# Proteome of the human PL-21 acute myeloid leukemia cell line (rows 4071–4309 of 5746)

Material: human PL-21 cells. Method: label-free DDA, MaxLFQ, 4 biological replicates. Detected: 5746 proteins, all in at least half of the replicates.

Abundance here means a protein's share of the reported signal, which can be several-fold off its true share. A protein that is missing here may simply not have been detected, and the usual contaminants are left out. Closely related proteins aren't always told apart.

4071. NQO2  13 ppm
4072. IPCEF1  13 ppm
4073. PARP4  13 ppm
4074. MRPL28  13 ppm
4075. STK38  13 ppm
4076. SNIP1  13 ppm
4077. VMP1  13 ppm
4078. INO80  13 ppm, seen in 3 of 4
4079. CCDC97  13 ppm
4080. MRPL24  13 ppm
4081. USP22  13 ppm
4082. NAF1  13 ppm
4083. PHKA2  13 ppm
4084. DCP2  13 ppm
4085. FLCN  13 ppm
4086. FCGR2A  13 ppm
4087. RGS10  13 ppm
4088. BRD1  13 ppm
4089. HGF  13 ppm
4090. TRAPPC2L  13 ppm
4091. CFAP298  13 ppm
4092. PRKCI  13 ppm
4093. INIP  13 ppm
4094. VPS37A  13 ppm
4095. NEDD1  13 ppm
4096. TBC1D13  13 ppm
4097. GON7  13 ppm
4098. ZNHIT2  13 ppm
4099. SKP2  13 ppm
4100. ZBTB7B  13 ppm
4101. EMILIN2  13 ppm
4102. POLE4  13 ppm
4103. COX7A2L  13 ppm
4104. MSI2  13 ppm
4105. TMEM70  13 ppm
4106. SRXN1  13 ppm
4107. BCL7A  13 ppm
4108. PPP6R2  13 ppm
4109. PHF10  13 ppm
4110. CDKN2C  13 ppm
4111. USP16  13 ppm
4112. FTSJ1  13 ppm
4113. TNFRSF1B  13 ppm
4114. VPS8  13 ppm
4115. H6PD  13 ppm
4116. RWDD4  13 ppm
4117. PDE6D  13 ppm
4118. GET4  13 ppm
4119. LDAH  13 ppm
4120. MT-ND4  13 ppm
4121. HDAC3  13 ppm
4122. BUD23  13 ppm
4123. POLR2M  13 ppm
4124. INPP5B  13 ppm
4125. ELP5  13 ppm
4126. SPECC1  13 ppm
4127. KMT2A  13 ppm
4128. NMRAL1  13 ppm
4129. CBLL1  12 ppm
4130. SPTLC2  12 ppm
4131. C5orf22  12 ppm
4132. GINS1  12 ppm
4133. MIF4GD  12 ppm
4134. COX8A  12 ppm
4135. AP1G2  12 ppm
4136. CRK  12 ppm
4137. ALDH1B1  12 ppm
4138. DSN1  12 ppm
4139. SLC20A1  12 ppm
4140. SCAP  12 ppm, seen in 3 of 4
4141. ORC5  12 ppm
4142. FBXO7  12 ppm
4143. FOXRED1  12 ppm
4144. ZKSCAN1  12 ppm
4145. HINT3  12 ppm
4146. NFU1  12 ppm
4147. SLC2A1  12 ppm
4148. SMG7  12 ppm
4149. SLC2A3/SLC2A14  12 ppm
4150. MITD1  12 ppm
4151. STK38L  12 ppm
4152. RAMAC  12 ppm
4153. RSRC2  12 ppm
4154. LCMT1  12 ppm
4155. PRKAB1  12 ppm
4156. PIP4K2C  12 ppm
4157. PPP3CB  12 ppm
4158. RPP38  12 ppm
4159. GNB1L  12 ppm
4160. HMG20B  12 ppm
4161. PATZ1  12 ppm
4162. MRPL23  12 ppm
4163. EARS2  12 ppm
4164. ZNF428  12 ppm
4165. FOSL2  12 ppm
4166. PCBD1  12 ppm
4167. SLAIN2  12 ppm
4168. SMG8  12 ppm
4169. PDK3  12 ppm
4170. CCDC88B  12 ppm
4171. FAM76B  12 ppm
4172. MOB3A  12 ppm
4173. NAT1  12 ppm
4174. CDC45  12 ppm
4175. WDR4  12 ppm
4176. COA4  12 ppm
4177. WBP4  12 ppm
4178. SHTN1  12 ppm
4179. APTX  12 ppm
4180. LGALS12  12 ppm
4181. IFT27  12 ppm
4182. POP7  12 ppm, seen in 3 of 4
4183. TMEM230  12 ppm
4184. HERC5  12 ppm
4185. ATE1  12 ppm
4186. USP34  12 ppm
4187. CANT1  12 ppm
4188. TRIAP1  12 ppm
4189. ITPR3  12 ppm
4190. ISOC2  12 ppm
4191. PMS2  12 ppm
4192. CMC2  12 ppm
4193. PPP2R5E  12 ppm
4194. DYM  12 ppm
4195. ERCC3  12 ppm
4196. DDX11  12 ppm
4197. IRF8  12 ppm
4198. MMTAG2  12 ppm
4199. DHX35  12 ppm
4200. SLC39A10  12 ppm
4201. ZBTB11  12 ppm
4202. ZNF516  12 ppm
4203. GOSR2  12 ppm
4204. BCL2  12 ppm, seen in 3 of 4
4205. TMEM167A  12 ppm
4206. NDUFA2  12 ppm
4207. IRAK1  12 ppm
4208. ATG4B  12 ppm
4209. GSE1  12 ppm
4210. SLC25A20  12 ppm
4211. CKS2  12 ppm
4212. TAF9  12 ppm
4213. USP11  12 ppm
4214. RBCK1  12 ppm
4215. ACOT8  12 ppm
4216. CCNH  12 ppm
4217. ANKRD13A  12 ppm
4218. FAM210A  12 ppm
4219. MIS12  12 ppm
4220. STX16  12 ppm
4221. SETD1A  12 ppm
4222. TMEM11  12 ppm
4223. IBA57  12 ppm
4224. RPUSD3  12 ppm
4225. SCML2  12 ppm
4226. RAB33A  12 ppm
4227. ATF2  12 ppm
4228. PSD4  12 ppm
4229. TRAPPC13  12 ppm
4230. WIPI2  12 ppm
4231. RBX1  12 ppm, seen in 3 of 4
4232. BLOC1S3  11 ppm
4233. TRUB2  11 ppm
4234. STARD7  11 ppm
4235. RUNX2  11 ppm
4236. ADAP1  11 ppm
4237. UIMC1  11 ppm
4238. IL18  11 ppm
4239. TCF12  11 ppm
4240. MAN2B2  11 ppm
4241. HDDC3  11 ppm
4242. CD70  11 ppm, seen in 3 of 4
4243. ABI1  11 ppm
4244. SLC25A40  11 ppm
4245. BCKDK  11 ppm
4246. NFATC2IP  11 ppm
4247. CYRIA  11 ppm
4248. NADK  11 ppm
4249. EHBP1L1  11 ppm
4250. C1orf174  11 ppm
4251. INTS12  11 ppm
4252. SPECC1L  11 ppm
4253. USE1  11 ppm
4254. GCC2  11 ppm
4255. FUNDC2  11 ppm
4256. CTU1  11 ppm
4257. GOLM2  11 ppm
4258. VRK3  11 ppm
4259. PLA2G4A  11 ppm, seen in 3 of 4
4260. MLF2  11 ppm
4261. QSOX2  11 ppm
4262. TSR2  11 ppm, seen in 3 of 4
4263. CAST  11 ppm
4264. PFKM  11 ppm
4265. DENND4B  11 ppm
4266. OCIAD2  11 ppm
4267. FOXJ3  11 ppm
4268. UBE2R2  11 ppm, seen in 3 of 4
4269. HAUS6  11 ppm
4270. SRPK2  11 ppm
4271. ABHD11  11 ppm
4272. TRERF1  11 ppm
4273. ARRDC1  11 ppm, seen in 3 of 4
4274. POGK  11 ppm
4275. NAA16  11 ppm, seen in 2 of 4
4276. GNG7  11 ppm
4277. BAP1  11 ppm
4278. NISCH  11 ppm
4279. ZNF318  11 ppm
4280. TAF10  11 ppm
4281. ZNF800  11 ppm
4282. MPC2  11 ppm, seen in 3 of 4
4283. ATP11B  11 ppm
4284. NCOA2  11 ppm
4285. SASS6  11 ppm
4286. DGCR8  11 ppm
4287. NEDD4  11 ppm
4288. PPP2R5A  11 ppm
4289. MIS18BP1  11 ppm
4290. WWP2  11 ppm
4291. DTNBP1  11 ppm
4292. TCF25  11 ppm
4293. MT-CYB  11 ppm
4294. CARD8  11 ppm
4295. DMAC1  11 ppm, seen in 3 of 4
4296. ING1  11 ppm
4297. POLG  11 ppm
4298. NCKIPSD  11 ppm
4299. NDUFB8  11 ppm
4300. AZI2  11 ppm
4301. ELOVL5  11 ppm
4302. TFB1M  11 ppm
4303. DPM3  11 ppm
4304. MTR  11 ppm
4305. R3HDM1  11 ppm
4306. GPAT4  11 ppm
4307. SIRT6  11 ppm
4308. FYCO1  11 ppm
4309. ZNF146  11 ppm